## Homo sapiens Ephrin type-A receptor 5 (EPHA5) [P54756]

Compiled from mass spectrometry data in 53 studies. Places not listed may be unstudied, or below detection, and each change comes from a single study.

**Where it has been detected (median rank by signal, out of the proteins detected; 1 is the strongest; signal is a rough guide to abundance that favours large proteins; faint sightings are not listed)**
iPSC-derived dopaminergic neurons: #210 of 8800 (1 study)
cerebrospinal fluid: #580 of 1100 (10 studies, middle half 480 to 780)
hippocampal graft (Homo sapiens with Mus musculus): #2200 of 7600 (1 study)
cortical organoids: #2000 of 6100 (1 study)
prefrontal cortex: #3200 of 8500 (1 study)
cortical plate: #1800 of 2600 (1 study)
Ewing sarcoma cells: #3200 of 7300 (1 study)
OV231 cells: #3300 of 7200 (1 study)
diffuse intrinsic pontine glioma cells: #2600 of 4100 (1 study)
cerebral cortex: #3600 of 6200 (2 studies, 3200 to 4100)
induced pluripotent stem cells: #4100 of 7800 (2 studies, 3400 to 4800)
white matter: #3900 of 6900 (1 study)
BT-549 cells: #4100 of 7500 (1 study)
iPSC-derived neural cells: #4400 of 8300 (1 study)
induced neurons: #4300 of 7600 (3 studies, 4100 to 5000)
ARPE-19 cells: #4800 of 8300 (1 study)
Huh7 cells: #5400 of 9000 (4 studies, 3800 to 6300)
PC-3 cells: #5800 of 9000 (1 study)
HCT116 cells: #7100 of 11000 (1 study)
MDA-MB-468 cells: #7200 of 11000 (1 study)

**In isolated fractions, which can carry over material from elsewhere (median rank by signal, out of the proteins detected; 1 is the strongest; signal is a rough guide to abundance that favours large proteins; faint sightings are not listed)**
fetal cortex cerebroids, insoluble extracellular matrix fraction: #530 of 2500 (1 study)

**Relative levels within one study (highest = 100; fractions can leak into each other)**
bone cancer cell lines 100, central nervous system cancer cell lines 67, biliary tract cancer cell lines 54, soft tissue cancer cell lines 48, down to haematopoietic and lymphoid cancer cell lines 20
MDA-MB-157 cells 100, SUM149PT cells 15, BT-20 cells 11, HCC1419 cells 10, down to T47D cells 7
GIN31 cells membranes 100, GIN28 cells membranes 20, astrocytes membranes 15, GIN8 cells membranes 14

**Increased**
cultured human brain endothelial cells | interferon gamma vs untreated | quantified only in Brain IFNγ (n=3)
10-week cortical organoids differentiated from human induced pluripotent stem cells vs human induced pluripotent stem cells (UCLiOO017-A-1 line) | cortical organoids (IDMA medium) vs undifferentiated iPSCs | quantified only in IDMA organoid (n=3)
10-week cortical organoids differentiated from human induced pluripotent stem cells vs human induced pluripotent stem cells (UCLiOO017-A-1 line) | cortical organoids (BrainPhys medium) vs undifferentiated iPSCs | quantified only in BrainPhys organoid (n=3)
human Hap1 cells | chloroquine vs untreated | 2.9-fold (n=2)
human Hap1 cells | chloroquine vs untreated, both DDI2 knockout | 2.3-fold (n=2)
human hiPSC-derived Ngn2-induced neurons vs human hiPSCs | Ngn2-induced neurons (18 days) vs hiPSCs | 13-fold (n=2)
human KOLF2.1J iPSCs differentiated into neurons in culture | day 7 of neuronal differentiation vs undifferentiated iPSCs | 15-fold (n=5)
human KOLF2.1J iPSCs differentiated into neurons in culture | day 10 of neuronal differentiation vs undifferentiated iPSCs | 21-fold (n=5)
human KOLF2.1J iPSCs differentiated into neurons in culture | day 14 of neuronal differentiation vs undifferentiated iPSCs | 30-fold (n=5)
human KOLF2.1J iPSCs differentiated into neurons in culture | day 21 of neuronal differentiation vs undifferentiated iPSCs | 36-fold (n=5)
human KOLF2.1J iPSCs differentiated into neurons in culture | day 28 of neuronal differentiation vs undifferentiated iPSCs | 31-fold (n=5)
human NGN3-inducible iPSC-derived neurons (NGN3m line) differentiated in culture | day 5 vs day 0 of doxycycline-induced NGN3 differentiation | quantified only in Day 5 (n=3)
human NGN3-inducible iPSC-derived neurons (NGN3m line) differentiated in culture | day 5 vs day 3 of doxycycline-induced NGN3 differentiation | quantified only in Day 5 (n=3)
human NCI-H1944 lung adenocarcinoma cells | IFN-γ (24 h) vs no IFN-γ, both with PTP4A1 siRNA | 1.8-fold (n=3)
human PANC-1 pancreatic cancer cells | RMC-7977 (168 h) vs DMSO | 3.2-fold (n=3)
intact dorsal forebrain-enriched telencephalic organoids grown from human H9 embryonic stem cells | day 60 vs day 40 | 1.7-fold (n=3)

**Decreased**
human A549 lung epithelial cells | A. baumannii outer membrane vesicles (100 μg/ml, 3 h) vs PBS | 1.7-fold (n=5)
cerebrospinal fluid from human patients | subarachnoid hemorrhage vs control | 1.8-fold (n=4)
human HEK293 wild-type cells | hypoxia (1% O2, 1 week) vs normoxia (21% O2) | 3-fold (n=3)
human HFFF-TERT fibroblasts, cell-surface glycoprotein enrichment | vaccinia virus infection (18 h) vs mock | 1.9-fold (n=2)
secreted proteins in serum-free conditioned medium of human HS-5 bone marrow stromal cells | LYN knockout vs wild type | quantified only in LYN WT (n=3)
human JMSU1 bladder cancer cells | erdafitinib-resistant vs parental | 2.7-fold (n=3)
serum-free culture medium of human MDA-MB-231 breast cancer cells | palbociclib (7 days) vs DMSO | 1.5-fold (n=3)
human PC3 cells | compound T (48 h) vs DMSO | 2-fold (n=3)
human naive pluripotent stem cells differentiated in 2D culture toward trophectoderm | 2% DMSO vs N2B27 medium without DMSO | 1.8-fold

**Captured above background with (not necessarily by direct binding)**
streptavidin pull-downs of surface proximity-biotinylated proteins from human BLM melanoma cells | anti-PD-L1 proximity biotinylation pull-down vs IgG1 isotype control | 4.6-fold (n=3)